Mus musculus Ptpn12 (Tyrosine-protein phosphatase non-receptor type 12) (entries 1 to 162 of 325)

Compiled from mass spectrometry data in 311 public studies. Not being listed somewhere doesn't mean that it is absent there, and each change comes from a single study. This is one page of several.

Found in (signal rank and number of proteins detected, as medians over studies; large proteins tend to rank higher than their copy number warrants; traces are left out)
ileum  rank 380 of 6100 (1 study)
distal colon  rank 450 of 6000 (1 study)
liver sinusoidal endothelial cells  rank 500 of 6500 (1 study)
alveolar macrophages  rank 500 of 4000 (1 study)
proximal colon  rank 660 of 5900 (1 study)
cancer-associated fibroblasts  rank 660 of 5500 (1 study)
blood myeloid cells  rank 740 of 6000 (1 study)
pancreatic cancer cells  rank 820 of 7100 (1 study)
liver endothelial cells  rank 660 of 4100 (1 study)
osteoclasts  rank 670 of 3400 (1 study)
bEnd.3 cells  rank 970 of 5300 (2 studies, 660 to 1300)
natural killer cells  rank 950 of 4600 (1 study)
spermatocytes  rank 1200 of 7000 (1 study)
synovial fluid cells  rank 960 of 3100 (1 study)
lung neutrophils  rank 1100 of 4000 (2 studies, 920 to 1300)
MH22a cells  rank 1400 of 6300 (1 study)
mast cells  rank 1400 of 6600 (1 study)
Hoxb8-derived macrophages  rank 1300 of 5100 (2 studies, 350 to 2300)
spermatogonia  rank 1500 of 5900 (2 studies, 1300 to 1800)
embryo head  rank 1700 of 7400 (1 study)
muscle satellite cells  rank 1100 of 2700 (1 study)
glomeruli  rank 2100 of 9700 (1 study)
bone marrow neutrophils  rank 1400 of 4000 (3 studies, 1400 to 1800)
subcutaneous adipose tissue  rank 2100 of 8700 (1 study)
spinal cord neural stem cells  rank 1600 of 5400 (1 study)
visceral adipose tissue  rank 2200 of 8700 (1 study)
peritoneal exudate cells  rank 1600 of 4700 (1 study)
B16-F10 cells  rank 2100 of 7400 (1 study)
kidney glomerulus  rank 2300 of 8800 (1 study)
ML-1 cells  rank 2100 of 7000 (1 study)
lung adenocarcinoma cells  rank 1900 of 5500 (1 study)
cardiac endothelial cells  rank 1200 of 2100 (1 study)
immortalized bone marrow-derived macrophages  rank 1700 of 4400 (5 studies, 550 to 2400)
liver-recruited macrophages  rank 1800 of 4600 (1 study)
Hoxb8-derived neutrophils  rank 1600 of 3900 (1 study)
kidney medullary cells  rank 1700 of 4200 (1 study)
Hoxb8 progenitor cells  rank 1800 of 4800 (1 study)
epididymal white adipose tissue  rank 2100 of 6200 (3 studies, 1400 to 3100)
pericytes  rank 1900 of 5000 (1 study)
neocortex  rank 1900 of 5100 (1 study)
Ba/F3 cells  rank 2000 of 5300 (2 studies, 1900 to 2000)
peritoneal mast cells  rank 1900 of 4700 (1 study)
glomerular endothelial cells  rank 1700 of 4000 (1 study)
LM3 cells  rank 2100 of 5800 (1 study)
immortalized macrophages  rank 1900 of 4900 (1 study)
bone marrow inflammatory monocytes  rank 2300 of 6700 (1 study)
spinal cord macrophages  rank 2500 of 8400 (1 study)
podocytes  rank 2100 of 5500 (2 studies, 1700 to 2400)
reticulocytes  rank 1200 of 1900 (1 study)
bone marrow-derived dendritic cells  rank 1500 of 2900 (2 studies, 1400 to 1600)
mIMCD-3 cells  rank 2000 of 5100 (2 studies, 1900 to 2100)
colon epithelial cells  rank 2400 of 6800 (3 studies, 1900 to 2900)
blood progenitor cells  rank 2600 of 8300 (1 study)
tenocytes  rank 2300 of 6200 (1 study)
subcutaneous white adipose tissue  rank 2400 of 6900 (2 studies, 1400 to 3400)
bone marrow  rank 2300 of 6200 (3 studies, 1300 to 3900)
abscess interface (Mus musculus with Staphylococcus aureus)  rank 1400 of 2200 (1 study)
kidney abscess (Mus musculus with Staphylococcus aureus)  rank 1300 of 2100 (1 study)
J774A.1 cells  rank 2300 of 5900 (1 study)
NSC-34 cells  rank 2400 of 6300 (1 study)
gonadal white adipocytes  rank 2600 of 7600 (1 study)
lung  rank 2300 of 6000 (16 studies, middle half 1700 to 2800)
bone marrow-derived macrophages  rank 2200 of 5600 (10 studies, middle half 1800 to 2400)
macrophages  rank 2200 of 5500 (2 studies, 1700 to 2700)
N9 microglia  rank 2400 of 6300 (1 study)
diaphragm  rank 2400 of 6100 (1 study)
iKras PDAC cells  rank 2200 of 5100 (1 study)
peritoneal macrophages  rank 2500 of 6800 (1 study)
bone marrow-derived dendritic cells (Mus musculus with Murine coronavirus)  rank 1600 of 2600 (1 study)
blastocyst  rank 2200 of 5200 (2 studies)
C2C12 cells  rank 2400 of 6100 (2 studies, 1600 to 3200)
BMA3.1A7 cells  rank 2300 of 5500 (1 study)
posterior presomitic mesoderm  rank 2700 of 7400 (1 study)
blood basophils  rank 1900 of 3700 (1 study)
NIH-3T3 cells  rank 2400 of 5700 (5 studies, 1700 to 3200)
cultured microglia  rank 2600 of 7000 (1 study)
cortical astrocytes  rank 2500 of 6500 (1 study)
embryonic fibroblasts  rank 2600 of 6600 (16 studies, middle half 2400 to 2800)
muscle stem cells  rank 2400 of 5900 (2 studies, 2300 to 2600)
naive CD4+ T cells  rank 2100 of 4200 (2 studies, 1700 to 2500)
RAW264.7 cells  rank 2400 of 5300 (3 studies, 1400 to 3100)
femur  rank 2600 of 6200 (1 study)
nucleus pulposus  rank 2200 of 4300 (1 study)
MutuDC cells  rank 2700 of 6400 (1 study)
anterior presomitic mesoderm  rank 2900 of 7500 (1 study)
MPC3 cells  rank 1700 of 2500 (1 study)
glomerulus  rank 2600 of 6100 (3 studies, 2600 to 3500)
IMG microglial cells  rank 3000 of 7700 (2 studies, 2100 to 3800)
fibroblasts  rank 2700 of 6400 (2 studies, 2600 to 2800)
brain endothelial cells  rank 2600 of 5500 (3 studies, 1400 to 4400)
AML12 cells  rank 2600 of 5600 (2 studies, 1900 to 3200)
hepatocytes  rank 2600 of 5800 (2 studies, 2600 to 2700)
preMegE bone marrow progenitors  rank 2300 of 4200 (1 study)
primary myoblasts  rank 2500 of 5000 (2 studies, 2100 to 2800)
brown adipose tissue  rank 2400 of 4700 (3 studies, 1900 to 2500)
leukemia stem cells  rank 2800 of 6100 (2 studies, 2400 to 3200)
round spermatids  rank 3000 of 7000 (1 study)
somites  rank 3100 of 7500 (1 study)
BV-2 cells  rank 3000 of 7100 (2 studies, 2800 to 3200)
kidney  rank 3300 of 8700 (2 studies, 2800 to 3800)
neuroblastoma tumor  rank 3300 of 8200 (2 studies, 2900 to 3600)
pancreatic cancer organoids  rank 2600 of 5100 (1 study)
small cell lung cancer cells  rank 2700 of 5700 (1 study)
neural stem cells  rank 2900 of 6500 (2 studies, 2600 to 3300)
cortical neurons (Mus musculus with West Nile virus)  rank 2600 of 4800 (1 study)
pelvis  rank 2900 of 6100 (1 study)
forearm bone  rank 3000 of 6400 (1 study)
preCFU-E bone marrow progenitors  rank 2500 of 4400 (1 study)
CLU177 cells  rank 2500 of 4100 (1 study)
CD8+ T cells  rank 3300 of 6800 (6 studies, 870 to 4600)
spinal cord stem cell cultures  rank 2800 of 4900 (1 study)
retinal progenitor cells  rank 2700 of 4700 (1 study)
skin fibroblasts  rank 2900 of 5400 (1 study)
NCU10K cells  rank 2400 of 3600 (1 study)
CD4+ T cells  rank 3400 of 7200 (4 studies, 2600 to 3700)
tendon  rank 2400 of 3600 (1 study)
Th2 cells  rank 3500 of 7200 (1 study)
forebrain  rank 3600 of 7600 (1 study)
heart left ventricle  rank 2900 of 5000 (1 study)
bone marrow monocytes  rank 2700 of 4100 (1 study)
aorta  rank 2800 of 4600 (2 studies, 2600 to 3100)
heart  rank 3100 of 5500 (3 studies, 2700 to 3700)
liver  rank 3400 of 6400 (26 studies, middle half 3000 to 4000)
embryonic stem cells  rank 3200 of 5900 (12 studies, middle half 2900 to 3900)
spleen  rank 3800 of 7800 (8 studies, middle half 2300 to 3900)
testis  rank 3800 of 7800 (4 studies, 2200 to 5700)
cortical neurons  rank 3300 of 6000 (5 studies, 1900 to 3700)
astrocytes  rank 3500 of 6800 (2 studies, 3200 to 3900)
embryonic cerebral cortex  rank 3400 of 6200 (2 studies, 3200 to 3600)
MEF cells  rank 3100 of 5100 (1 study)
gastruloids  rank 3200 of 5500 (1 study)
E0771 cells  rank 3400 of 6000 (1 study)
LLC cells  rank 3300 of 5500 (1 study)
lung tumor  rank 3300 of 5500 (1 study)
colon (Mus musculus with Citrobacter rodentium)  rank 3000 of 4700 (1 study)
Neuro-2a cells  rank 3800 of 7200 (2 studies, 3600 to 4000)
preosteoclasts  rank 3400 of 5600 (1 study)
activated CD4+ T cells  rank 3200 of 4800 (1 study)
lung fibroblasts  rank 3900 of 7100 (1 study)
cortex  rank 3800 of 6700 (1 study)
pluripotent stem cells  rank 3900 of 7000 (1 study)
right atrium  rank 3500 of 5500 (2 studies, 3400 to 3700)
paw skin  rank 4000 of 6900 (2 studies, 3500 to 4500)
dorsal root ganglion  rank 4500 of 8800 (2 studies, 4100 to 4900)
brain  rank 4300 of 8000 (4 studies, 3000 to 4800)
head  rank 3700 of 5800 (1 study)
right ventricle  rank 3500 of 5100 (1 study)
T cells  rank 4000 of 6500 (2 studies, 3700 to 4200)
pancreas  rank 4200 of 7400 (2 studies, 3100 to 5400)
left atrium  rank 3600 of 5500 (1 study)
ovary  rank 4100 of 6900 (2 studies, 3300 to 4900)
skeletal muscle  rank 3600 of 5200 (4 studies, 2300 to 5700)
cardiac outflow tract  rank 4000 of 6200 (1 study)
embryo  rank 3800 of 5700 (1 study)
hippocampus  rank 4300 of 7200 (4 studies, 2600 to 5200)
hippocampal neurons  rank 4300 of 7300 (2 studies, 3300 to 5200)
colon  rank 4500 of 8200 (4 studies, 3200 to 5200)
cytotoxic T cells  rank 4000 of 6300 (2 studies, 3600 to 4400)
B cells  rank 4300 of 7200 (2 studies, 3900 to 4600)
mini-oocytes  rank 4000 of 6000 (1 study)
hypothalamus  rank 4000 of 6000 (1 study)
thoracic aorta  rank 4700 of 7900 (1 study)